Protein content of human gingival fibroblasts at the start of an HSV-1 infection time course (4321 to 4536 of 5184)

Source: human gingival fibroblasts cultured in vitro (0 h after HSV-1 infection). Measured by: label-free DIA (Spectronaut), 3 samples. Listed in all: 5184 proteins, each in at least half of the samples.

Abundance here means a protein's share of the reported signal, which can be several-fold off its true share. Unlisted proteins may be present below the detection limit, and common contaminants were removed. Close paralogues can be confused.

* PDS5B, Sister chromatid cohesion protein PDS5 homolog B [Q9NTI5] — 18 ppm
* AKAP10, A kinase anchor protein 10 isoform 3 [A0A0S2Z4Y8] — 18 ppm
* SLC38A5, Sodium-coupled neutral amino acid transporter 5 [Q8WUX1] — 18 ppm
* YTHDC1, YTH domain-containing family protein [J3QR07] — 18 ppm
* LOC84661, Dpy-30-like protein, isoform CRA_b [B4DIS3] — 18 ppm
* TREX1, Exodeoxyribonuclease III [Q5TZT0] — 18 ppm
* DDA1, DET1- and DDB1-associated protein 1 [Q9BW61] — 18 ppm
* MECP2, Methyl-CpG-binding protein 2 [A0A140VKC4] — 18 ppm
* MAIP1, m-AAA protease-interacting protein 1, mitochondrial [Q8WWC4] — 18 ppm
* ISG20, Interferon-stimulated gene 20 kDa protein [Q96AZ6] — 18 ppm
* APOOL, MICOS complex subunit MIC27 [Q6UXV4] — 18 ppm
* A8KAD5, Oxysterol-binding protein — 18 ppm
* B3KM95, Phosphatidate cytidylyltransferase — 18 ppm
* RBM19, Probable RNA-binding protein 19 [Q9Y4C8] — 18 ppm
* MEF2D, Myocyte-specific enhancer factor 2D [Q14814] — 18 ppm
* FAM120B, Constitutive coactivator of peroxisome proliferator-activated receptor gamma [A0A0D9SEJ5] — 18 ppm
* B4DLS3, cDNA FLJ55303, highly similar to Proteinase-activated receptor 1 — 18 ppm
* B2R4Q7, Mitochondrial pyruvate carrier — 18 ppm
* STAT5B, Signal transducer and activator of transcription [A0A8V8TM84] — 18 ppm
* OS9, Endoplasmic reticulum lectin [A0A8V8TPZ4] — 18 ppm
* PRIM2, DNA primase large subunit [A0A5F9ZHU7] — 18 ppm
* TXLNG, Gamma-taxilin [Q9NUQ3] — 18 ppm
* RPP30, Ribonuclease P protein subunit p30 [P78346] — 18 ppm
* ANAPC1, Anaphase-promoting complex subunit 1 [Q9H1A4] — 18 ppm
* B7Z7Y3, cDNA FLJ61618, highly similar to Discoidin, CUB and LCCL domain-containing protein 2 — 18 ppm
* STAG1 [Q4LE48] — 18 ppm
* CMTR1, Cap-specific mRNA (nucleoside-2'-O-)-methyltransferase 1 [Q8N1G2] — 18 ppm
* SBF2, SET binding factor 2 [A0A6Q8PH13] — 18 ppm
* LACC1, Purine nucleoside phosphorylase LACC1 [Q8IV20] — 18 ppm
* ITPR2, Inositol 1,4,5-trisphosphate-gated calcium channel ITPR2 [Q14571] — 18 ppm
* DBR1, Debranching RNA lariats 1 [A0A8V8TMF7] — 18 ppm
* TBC1D20, TBC1 domain family member 20 [A0A7P0T865] — 18 ppm
* POGLUT2, Protein O-glucosyltransferase 2 [A0A9L9PXM5] — 18 ppm
* Q86U22, Full-length cDNA clone CS0DM003YJ21 of Fetal liver of Homo sapiens (human) — 18 ppm
* TMEM63B, Mechanosensitive cation channel TMEM63B [Q5T3F8] — 18 ppm
* UHRF1, RING-type E3 ubiquitin transferase [A0A087WTW0] — 18 ppm
* MDFIC, MyoD family inhibitor domain-containing protein [Q9P1T7] — 18 ppm
* ERI1, 3'-5' exoribonuclease 1 [Q8IV48] — 18 ppm
* DDX52, Probable ATP-dependent RNA helicase DDX52 [Q9Y2R4] — 18 ppm
* MTMR14, Phosphatidylinositol-3,5-bisphosphate 3-phosphatase MTMR14 [Q8NCE2] — 18 ppm
* FMN2, Formin-2 [Q9NZ56] — 18 ppm
* CLPTM1L, Lipid scramblase CLPTM1L [G5E9Z2] — 18 ppm
* PPP1R3D, Protein phosphatase 1 regulatory subunit 3D [O95685] — 18 ppm
* B3KPM6, cDNA FLJ31963 fis, clone NT2RP7007610, highly similar to Homo sapiens DDHD domain containing 2 (DDHD2), mRNA — 18 ppm
* RPP25, Ribonuclease P protein subunit p25 [Q9BUL9] — 18 ppm
* ZNF593, Zinc finger protein 593 [A9J4F5] — 18 ppm
* HMGN1, Non-histone chromosomal protein HMG-14 [P05114] — 18 ppm
* TMEM38B, Trimeric intracellular cation channel type B [Q9NVV0] — 18 ppm
* A0A1U9X8J5, Zinc transporter SLC39A7 — 18 ppm
* KDM3B, Lysine-specific demethylase 3B [Q7LBC6] — 18 ppm
* PXK, PX domain containing serine/threonine kinase like [A0A0C4DG95] — 18 ppm
* CA12, Carbonic anhydrase 12 [O43570] — 18 ppm
* B3KTU6, cDNA FLJ38764 fis, clone KIDNE2014298, highly similar to Ankyrin repeat domain-containing protein 10 — 18 ppm
* URLC2, Bifunctional lysine-specific demethylase and histidyl-hydroxylase [A0A0A8K8C0] — 18 ppm
* NHERF2, Na(+)/H(+) exchange regulatory cofactor NHE-RF2 [Q15599] — 18 ppm
* WDR4, tRNA (guanine-N(7)-)-methyltransferase non-catalytic subunit WDR4 [P57081] — 18 ppm
* AMPD3, AMP deaminase 3 [Q01432] — 18 ppm
* PHAX, Phosphorylated adapter RNA export protein [Q9H814] — 18 ppm
* COA6, Cytochrome c oxidase assembly factor 6 homolog [Q5JTJ3] — 18 ppm
* AFAP1, Actin filament-associated protein 1 [Q8N556] — 18 ppm
* SYT-SSX1, Fusion protein SYT-SSX1 [A4PIV7] — 18 ppm
* POM121C, Nuclear envelope pore membrane protein POM 121C [A8CG34] — 18 ppm
* NEMP1, Nuclear envelope integral membrane protein 1 [O14524] — 17 ppm
* ACE, Angiotensin-converting enzyme [A0A0A0MSN4] — 17 ppm
* INTS3, Integrator complex subunit 3 [Q68E01] — 17 ppm
* RLIG1, RNA ligase 1 [Q8N999] — 17 ppm
* ITPRIPL2, Inositol 1,4,5-trisphosphate receptor-interacting protein-like 2 [Q3MIP1] — 17 ppm
* B4DNI1, cDNA FLJ54298 — 17 ppm
* B4E2V3, non-specific serine/threonine protein kinase — 17 ppm
* AASS, Alpha-aminoadipic semialdehyde synthase, mitochondrial [Q9UDR5] — 17 ppm
* MARK2, Non-specific serine/threonine protein kinase [A0A0A0MRU9] — 17 ppm
* VMA22, Vacuolar ATPase assembly protein VMA22 [Q96NT0] — 17 ppm
* A8K1Z3, Protein NEDD1 — 17 ppm
* DNM1, Dynamin GTPase [A0A0D9SFB1] — 17 ppm
* ABCC10, ATP-binding cassette sub-family C member 10 [Q5T3U5] — 17 ppm
* REPS1, RalBP1-associated Eps domain-containing protein 1 [Q96D71] — 17 ppm
* B2R780, cDNA, FLJ93320, highly similar to Homo sapiens angiopoietin-like 2 (ANGPTL2), mRNA — 17 ppm
* WDR33, pre-mRNA 3' end processing protein WDR33 [Q9C0J8] — 17 ppm
* CTCF, Transcriptional repressor CTCF [A0A2R8Y595] — 17 ppm
* DPH1, 2-(3-amino-3-carboxypropyl)histidine synthase subunit 1 [I3L1H5] — 17 ppm
* LYZ, Lysozyme C [P61626] — 17 ppm
* CGGBP1, CGG triplet repeat-binding protein 1 [Q9UFW8] — 17 ppm
* GDAP2, Ganglioside-induced differentiation-associated protein 2 [Q9NXN4] — 17 ppm
* B3KUY5, Conserved oligomeric Golgi complex subunit 1 — 17 ppm
* CSGALNACT2, Hexosyltransferase [A0A0S2Z5F9] — 17 ppm
* CRTC1, CREB regulated transcription coactivator 1 [M0QX46] — 17 ppm
* RSAD2, S-adenosylmethionine-dependent nucleotide dehydratase RSAD2 [Q8WXG1] — 17 ppm
* PARN, Poly(A)-specific ribonuclease PARN [A0A494C0K5] — 17 ppm
* FUCA2, Plasma alpha-L-fucosidase [Q9BTY2] — 17 ppm
* C19orf47, Chromosome 19 open reading frame 47 [A0A804HLH2] — 17 ppm
* PRRC2B, Protein PRRC2B [Q5JSZ5] — 17 ppm
* NPR2, Guanylate cyclase [A0A8I5KSX8] — 17 ppm
* SNX7, Sorting nexin-7 [Q9UNH6] — 17 ppm
* TACC2, TACC2 protein [B2RWP4] — 17 ppm
* CD274, Programmed cell death 1 ligand 1 [Q9NZQ7] — 17 ppm
* BRD2, Bromodomain-containing protein 2 [A0A0G2JK44] — 17 ppm
* PM20D2, Xaa-Arg dipeptidase [Q8IYS1] — 17 ppm
* BCAT2, Branched-chain-amino-acid aminotransferase [M0QXF9] — 17 ppm
* TAB2, TGF-beta activated kinase 1 (MAP3K7) binding protein 2 [A0A1B0GV57] — 17 ppm
* SDSL, Serine dehydratase-like [Q96GA7] — 17 ppm
* AKR1C3, Aldo-keto reductase family 1 member C3 [A0A0A0MSS8] — 17 ppm
* UBR7, Putative E3 ubiquitin-protein ligase UBR7 [E9PCJ7] — 17 ppm
* DCAF1, DDB1- and CUL4-associated factor 1 [Q9Y4B6] — 17 ppm
* UBAP1, Ubiquitin-associated protein 1 [Q9NZ09] — 17 ppm
* CDC73, Cell division cycle 73 [A0A3B3IRP5] — 17 ppm
* ISOC2, Isochorismatase domain-containing protein 2 [Q96AB3] — 17 ppm
* B3KPK9, cDNA FLJ31905 fis, clone NT2RP7004358, highly similar to Homo sapiens nuclear prelamin A recognition factor-like (NARFL), mRNA — 17 ppm
* AS3MT, Arsenite methyltransferase [Q9HBK9] — 17 ppm
* B7Z1I4, cDNA FLJ57258, highly similar to Neurotrimin — 17 ppm
* STX6, Syntaxin-6 [O43752] — 17 ppm
* LPIN3, Phosphatidate phosphatase LPIN3 [Q9BQK8] — 17 ppm
* DKFZp762C1015, Pre-mRNA-splicing factor SYF1 [Q68CN2] — 17 ppm
* RCC1L, RCC1-like G exchanging factor-like protein [Q96I51] — 17 ppm
* UTP4, U3 small nucleolar RNA-associated protein 4 homolog [H3BSH7] — 17 ppm
* ADM, Pro-adrenomedullin [E9PL83] — 17 ppm
* TMEM181, Transmembrane protein 181 [Q9P2C4] — 17 ppm
* BTAF1, TATA-binding protein-associated factor 172 [O14981] — 17 ppm
* GCH1, GTP cyclohydrolase 1 [P30793] — 16 ppm
* INPP5A, Inositol polyphosphate-5-phosphatase A [Q14642] — 16 ppm
* THSD4, Thrombospondin type-1 domain-containing protein 4 [Q6ZMP0] — 16 ppm
* SLIT3, Slit homolog 3 protein [O75094] — 16 ppm
* CPNE8, Copine-8 [Q86YQ8] — 16 ppm
* NARS2, asparagine--tRNA ligase [A0A8Q3SHL5] — 16 ppm
* A8K2B9, tRNA-uridine aminocarboxypropyltransferase — 16 ppm
* ANKZF1, tRNA endonuclease ANKZF1 [Q9H8Y5] — 16 ppm
* UBR2, E3 ubiquitin-protein ligase UBR2 [Q8IWV8] — 16 ppm
* RAMAC, RNA guanine-N7 methyltransferase activating subunit [Q9BTL3] — 16 ppm
* STAG2, Cohesin subunit SA [A0A8I5KVF8] — 16 ppm
* JAM3, Junctional adhesion molecule C [Q9BX67] — 16 ppm
* GEMIN4, Gem nuclear organelle associated protein 4 [I3L2C7] — 16 ppm
* ADAMTS4, A disintegrin and metalloproteinase with thrombospondin motifs 4 [O75173] — 16 ppm
* CETN2, Centrin-2 [P41208] — 16 ppm
* B2RDH1, cDNA, FLJ96605, highly similar to Homo sapiens retinol dehydrogenase 13 (all-trans and 9-cis) (RDH13), mRNA — 16 ppm
* SMARCD2, SWI/SNF related BAF chromatin remodeling complex subunit D2 [A0A8V8TLC9] — 16 ppm
* WDR91, WD repeat-containing protein 91 [A4D1P6] — 16 ppm
* ZFAND1, AN1-type zinc finger protein 1 [E5RIS3] — 16 ppm
* MIER1, Mesoderm induction early response protein 1 [Q8N108] — 16 ppm
* ENPP2, Ectonucleotide pyrophosphatase/phosphodiesterase 2 [E5RIB9] — 16 ppm
* COL16A1, Collagen alpha-1(XVI) chain [Q07092] — 16 ppm
* INPP4A, Inositol polyphosphate-4-phosphatase type I A [A0A9L9PY55] — 16 ppm
* GTF2F2, General transcription factor IIF subunit 2 [P13984] — 16 ppm
* DDX60, RNA helicase [A0A7P0T8Y0] — 16 ppm
* B7Z5J1, cDNA FLJ59265, highly similar to NAD-dependent deacetylase sirtuin-3, mitochondrial — 16 ppm
* APTX, Aprataxin [A0A0A0MRW7] — 16 ppm
* B3KSN3, Mitochondrial potassium channel ATP-binding subunit — 16 ppm
* UTP14A, U3 small nucleolar RNA-associated protein 14 homolog A [Q9BVJ6] — 16 ppm
* MRPL55, Large ribosomal subunit protein mL55 [Q7Z7F7] — 16 ppm
* NUDT12, NAD-capped RNA hydrolase NUDT12 [Q9BQG2] — 16 ppm
* NFIC, Nuclear factor 1 [A0A286YEX4] — 16 ppm
* IFNGR1, Interferon gamma receptor 1 [A0A2R8Y4U4] — 16 ppm
* A0A6G9EL94, COL4A1s — 16 ppm
* B2R8X4, GA-binding protein alpha chain — 16 ppm
* NAV1, Neuron navigator 1 [A0A8I5KSE4] — 16 ppm
* OAS2, 2'-5' oligoadenylate synthase [A0A087X0V5] — 16 ppm
* GLE1, GLE1 RNA export mediator [A0A804HI94] — 16 ppm
* B4DNM0, RNA polymerase-associated protein LEO1 — 16 ppm
* DEGS1, Sphingolipid delta(4)-desaturase DES1 [O15121] — 16 ppm
* MFAP1, Microfibrillar-associated protein 1 [P55081] — 16 ppm
* FAM120C, Constitutive coactivator of PPAR-gamma-like protein 2 [Q9NX05] — 16 ppm
* SLC41A3, Solute carrier family 41 member [D6R9S7] — 16 ppm
* DLG5, Disks large homolog 5 [Q8TDM6] — 16 ppm
* RAB11FIP2, Rab11 family-interacting protein 2 [Q7L804] — 16 ppm
* B4DVW8, cDNA FLJ60913, highly similar to Nuclear body protein SP140 — 16 ppm
* TRIM11, E3 ubiquitin-protein ligase TRIM11 [Q96F44] — 16 ppm
* ITGA6, Integrin alpha-6 [A0A8C8KBL6] — 16 ppm
* NXT2, NTF2-related export protein 2 [Q9NPJ8] — 16 ppm
* A8K8I8, 5-cytosine rRNA methyltransferase NSUN4 — 16 ppm
* JUN, Transcription factor Jun [P05412] — 16 ppm
* SHARPIN, Sharpin [Q9H0F6] — 15 ppm
* B4DZX1, 4'-phosphopantetheine phosphatase — 15 ppm
* RABEPK, Rab9 effector protein with kelch motifs [Q5T1S5] — 15 ppm
* VAMP4, Vesicle-associated membrane protein 4 [O75379] — 15 ppm
* DENND3, DENN domain-containing protein 3 [A2RUS2] — 15 ppm
* B4DZQ9, cDNA FLJ61193, highly similar to Bcl2 antagonist of cell death — 15 ppm
* A8K454, cDNA FLJ78187, highly similar to Homo sapiens calmegin, mRNA — 15 ppm
* CISD3, CDGSH iron-sulfur domain-containing protein 3, mitochondrial [P0C7P0] — 15 ppm
* KRT8, Keratin, type II cytoskeletal 8 [P05787] — 15 ppm
* MRGBP, MRG/MORF4L-binding protein [Q9NV56] — 15 ppm
* PHLDB2, Pleckstrin homology like domain family B member 2 [E9PFQ4] — 15 ppm
* NID2, Nidogen-2 [Q14112] — 15 ppm
* HELZ2, 3'-5' exoribonuclease HELZ2 [Q9BYK8] — 15 ppm
* SMARCB1, SWI/SNF related, matrix associated, actin dependent regulator of chromatin, subfamily b, member 1 [A0A0G2JRV3] — 15 ppm
* MIA2, Melanoma inhibitory activity protein 2 [G3V599] — 15 ppm
* PSG4, PSG4 protein [Q96QL5] — 15 ppm
* SNX16, Sorting nexin-16 [P57768] — 15 ppm
* PRCC, Papillary renal cell carcinoma isoform 3 [A0A0S2Z470] — 15 ppm
* AHCYL2, Adenosylhomocysteinase 3 [Q96HN2] — 15 ppm
* TIMM17B, Translocase of inner mitochondrial membrane 17B [A0A8Q3SIA0] — 15 ppm
* LRMDA, Leucine-rich melanocyte differentiation-associated protein [A0A087WWI0] — 15 ppm
* ATRX, DNA helicase [A4LAA3] — 15 ppm
* A8K610, cDNA FLJ76619 — 15 ppm
* SLBP, Histone RNA hairpin-binding protein [B3KSC5] — 15 ppm
* MRPL30, 39S ribosomal protein L30, mitochondrial [B8ZZV5] — 15 ppm
* DOCK2, DOCK2 [A0A2X0SFD3] — 15 ppm
* SAMD9L, Sterile alpha motif domain-containing protein 9-like [Q8IVG5] — 15 ppm
* RIMOC1, RAB7A-interacting MON1-CCZ1 complex subunit 1 [A6NDU8] — 15 ppm
* SRFBP1, Serum response factor-binding protein 1 [Q8NEF9] — 15 ppm
* NELFA, Negative elongation factor complex member A [A0A0C4DFX9] — 15 ppm
* B7Z1H5, cDNA FLJ53874, highly similar to Amyloid beta A4 protein-binding family B member 1 — 15 ppm
* PEX16, Peroxisomal membrane protein PEX16 [Q9Y5Y5] — 15 ppm
* SAMD4B, Sterile alpha motif domain containing 4B [M0QZ22] — 15 ppm
* TAGLN3, Transgelin 3 [H7C5N2] — 15 ppm
* TMSB4X, Thymosin beta-4 [P62328] — 15 ppm
* KIF4B, Chromosome-associated kinesin KIF4B [Q2VIQ3] — 15 ppm
* A8K330, WD repeat-containing protein 75 — 15 ppm
* B4DWD3, cDNA FLJ51346, highly similar to Decaprenyl-diphosphate synthase subunit 2 (EC2.5.1.-) — 15 ppm
* ZFYVE21, Zinc finger FYVE domain-containing protein 21 [Q9BQ24] — 15 ppm
* H2AX, Histone H2AX [P16104] — 15 ppm
* UBE2O, (E3-independent) E2 ubiquitin-conjugating enzyme [Q9C0C9] — 15 ppm
* PPP1R13L, RelA-associated inhibitor [Q8WUF5] — 15 ppm
* COPS7B, COP9 signalosome subunit 7B [J3KQ34] — 15 ppm
* B3KRJ9, Splicing regulatory glutamine/lysine-rich protein 1 — 15 ppm
* UPRT, Uracil phosphoribosyltransferase homolog [A0A0A0MRR5] — 15 ppm
* B4DJ39, TOX high mobility group box family member 4 — 15 ppm
* KDELR3, ER lumen protein-retaining receptor 3 [O43731] — 15 ppm
* RASA2, Ras GTPase-activating protein 2 [Q15283] — 15 ppm